== Ribosome biogenesis protein YTM1, putative (PF3D7_0630500) in Plasmodium falciparum [C6KTE0] ==

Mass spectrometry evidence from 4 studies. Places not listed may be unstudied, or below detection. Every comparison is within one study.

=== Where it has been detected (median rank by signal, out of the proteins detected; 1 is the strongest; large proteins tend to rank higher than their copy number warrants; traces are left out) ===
gametocytes  no. 920 of 4300 (1 study)
asexual blood stage (Plasmodium falciparum with Homo sapiens)  no. 1100 of 5900 (1 study)
cultured cells  no. 1300 of 3800 (2 studies, 1100 to 1600)
stage V gametocytes  no. 1600 of 2300 (1 study)

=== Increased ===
Plasmodium falciparum parasites in cultured human red blood cells, whole cell lysate | GID2 knockout vs wild type | 2.2× (n=5)